Oryza sativa Os02g0717400 (Clustered mitochondria protein homolog) [Q6ZGV8]

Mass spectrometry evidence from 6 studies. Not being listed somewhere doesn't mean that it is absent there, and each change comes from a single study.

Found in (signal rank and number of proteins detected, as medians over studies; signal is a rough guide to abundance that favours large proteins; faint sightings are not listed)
* cultured cells; no. 170 of 1900 (1 study)
* leaf; no. 1400 of 7500 (3 studies, 660 to 2800)
* seedling; no. 1300 of 4200 (1 study)
* shoot (Oryza sativa with Rhizoctonia solani); no. 2000 of 4300 (1 study)
* seed; no. 2400 of 6000 (1 study)
* shoot; no. 2000 of 4300 (1 study)

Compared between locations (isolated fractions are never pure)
* seed vs leaf — Oryza sativa — 2-fold lower (n=3)